Saccharomyces cerevisiae LAM4 Membrane-anchored lipid-binding protein LAM4 [P38800]

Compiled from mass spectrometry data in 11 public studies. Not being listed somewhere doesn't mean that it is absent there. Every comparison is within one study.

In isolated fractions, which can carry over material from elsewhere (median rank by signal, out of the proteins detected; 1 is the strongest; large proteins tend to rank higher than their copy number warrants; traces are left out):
• cultured cells, ER membranes, Rtn1 immunoisolation | rank 180 of 1600 (1 study)
• cultured cells, ER membranes, Elo3 immunoisolation | rank 430 of 2100 (1 study)
• cultured cells, carbonate-washed membranes | rank 620 of 2900 (1 study)

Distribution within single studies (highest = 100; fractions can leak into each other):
• fractions of cultured cells: ER membranes, Rtn1 immunoisolation 100, carbonate-washed membranes 18, crude membranes 8, whole 3

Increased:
• 2 h glycerol at 37°C vs glucose, wild type [Saccharomyces cerevisiae BY4741 cells]: 1.8× (n=4)
• oleate vs glucose as carbon source [whole cells of Saccharomyces cerevisiae strain BY4741]: 1.9× (n=4)

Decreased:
• Zeocin vs untreated, in wild-type cells [chromatin fraction of alpha-factor G1-arrested Saccharomyces cerevisiae cells]: 1.4× (n=3)
• atg13 pho81 double deletion vs wild type, both under phosphate starvation [Saccharomyces cerevisiae W303-derived yeast cells]: 1.6× (n=3)
• atg13 pho81 double deletion vs wild type, both under nitrogen starvation [Saccharomyces cerevisiae W303-derived yeast cells]: 1.7× (n=3)
• 37 °C vs 23 °C in wild type [mitochondria isolated from Saccharomyces cerevisiae YPH499 cells]: 1.7× (n=4)

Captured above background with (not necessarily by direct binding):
• Pwp2-GFP pull-down vs GFP alone, both with b2-DHFR clogger induced [GFP-Trap pull-downs from baker's yeast cells]: quantified only in Pwp2 clogger (n=4)

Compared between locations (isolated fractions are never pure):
• Elo3-isolated ER membranes vs whole cell lysate [Saccharomyces cerevisiae cells expressing Elo3 bait grown in SCD complete medium]: 16× higher (n=3)
• Rtn1-isolated ER membranes vs whole cell lysate [Saccharomyces cerevisiae cells expressing Rtn1 bait grown in SCD complete medium]: 19× higher (n=3)

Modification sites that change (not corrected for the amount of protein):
• S129 phosphorylation (P38800): starvation vs exponential growth [Saccharomyces cerevisiae BY4741 cells]: 3.2× higher (n=2)
• S252 phosphorylation (P38800): nitrogen starvation vs exponential growth, wild type [Saccharomyces cerevisiae wild-type cells grown in synthetic dextrose complete medium]: 2.1× higher (n=6)
• S401 phosphorylation (P38800): PKA inhibitor vs untreated, in exponential growth [Saccharomyces cerevisiae cells grown in SD medium]: 1.9× higher (n=3)
• S401 phosphorylation (P38800): 8 days of starvation vs exponential growth, both untreated [Saccharomyces cerevisiae cells grown in SD medium]: 2.2× lower (n=3)
• S45 phosphorylation (P38800): nitrogen starvation vs exponential growth, wild type [Saccharomyces cerevisiae wild-type cells grown in synthetic dextrose complete medium]: 2.2× higher (n=6)
• S456 phosphorylation (P38800): nitrogen starvation vs exponential growth, wild type [Saccharomyces cerevisiae wild-type cells grown in synthetic dextrose complete medium]: 3× lower (n=6)
• S458 phosphorylation (P38800): rapamycin for 1 h vs untreated, in npr1 deletion cells [Saccharomyces cerevisiae cells grown in synthetic dextrose complete medium]: 2.7× higher (n=3)
• S458 phosphorylation (P38800): heat shock vs exponential growth, both untreated [Saccharomyces cerevisiae cells grown in SD medium]: quantified only in exponential untreated (n=3)
• S458 phosphorylation (P38800): nitrogen starvation vs exponential growth, wild type [Saccharomyces cerevisiae wild-type cells grown in synthetic dextrose complete medium]: 4.8× higher (n=6)
• S461 phosphorylation (P38800): nitrogen starvation vs exponential growth, wild type [Saccharomyces cerevisiae wild-type cells grown in synthetic dextrose complete medium]: 2.4× lower (n=6)
• T109 phosphorylation (P38800): nitrogen starvation vs exponential growth, wild type [Saccharomyces cerevisiae wild-type cells grown in synthetic dextrose complete medium]: 1.6× higher (n=6)
• T195 phosphorylation (P38800): rapamycin for 1 h vs untreated, in npr1 deletion cells [Saccharomyces cerevisiae cells grown in synthetic dextrose complete medium]: 1.9× higher (n=3)